# Gallus gallus GATAD2B – GATA zinc finger domain containing 2B

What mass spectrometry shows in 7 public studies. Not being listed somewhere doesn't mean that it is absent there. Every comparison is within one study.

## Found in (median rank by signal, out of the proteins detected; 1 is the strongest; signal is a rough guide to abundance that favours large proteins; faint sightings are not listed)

DT40 cells [#1000 of 4100 (1 study)]
brain [#2000 of 6300 (1 study)]
chondrogenic micromass culture [#2100 of 5900 (1 study)]
bursa of Fabricius (Gallus gallus with Reticuloendotheliosis virus) [#2100 of 5600 (1 study)]
midbrain [#3800 of 5800 (1 study)]

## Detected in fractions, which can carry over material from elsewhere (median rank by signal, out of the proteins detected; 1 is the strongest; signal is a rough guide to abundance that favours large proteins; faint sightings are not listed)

DT40 cells, chromatin [#960 of 4200 (1 study)]

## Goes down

chondrogenic micromass cultures from chicken embryonic limb bud chondroprogenitor cells | day 15 vs day 1 of chondrogenic culture | 4.9x (n=3)
chondrogenic micromass cultures from chicken embryonic limb bud chondroprogenitor cells | day 6 vs day 1 of chondrogenic culture | 6x (n=3)

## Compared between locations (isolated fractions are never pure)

Gallus gallus embryo cells | migrasomes (collagen) vs cell body | 2.1x lower (n=3)
Gallus gallus embryo cells | migrasomes (trypsin) vs cell body | 2.2x lower (n=2)

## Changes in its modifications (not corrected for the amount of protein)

T258+S260+S272 phosphorylation (A0A3Q3AF88): chicken embryos (blastoderm) | 4 h incubation at 37.8 °C vs diapause | 1.3x higher (n=3)